## SPCC14G10.02 – Uncharacterized protein C14G10.02 in Schizosaccharomyces pombe [O74415]

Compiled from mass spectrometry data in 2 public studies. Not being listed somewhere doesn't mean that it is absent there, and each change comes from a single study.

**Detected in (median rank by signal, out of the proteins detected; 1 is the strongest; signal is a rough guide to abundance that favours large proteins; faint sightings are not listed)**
cultured cells; no. 2000 of 3600 (1 study)

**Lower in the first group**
phosphate-free medium for 4 h vs before starvation [Schizosaccharomyces pombe whole-cell lysates]: 1.3-fold
phosphate-free medium for 8 h vs before starvation [Schizosaccharomyces pombe whole-cell lysates]: 1.4-fold
phosphate-free medium for 12 h vs before starvation [Schizosaccharomyces pombe whole-cell lysates]: 1.5-fold
phosphate-free medium for 24 h vs before starvation [Schizosaccharomyces pombe whole-cell lysates]: 1.7-fold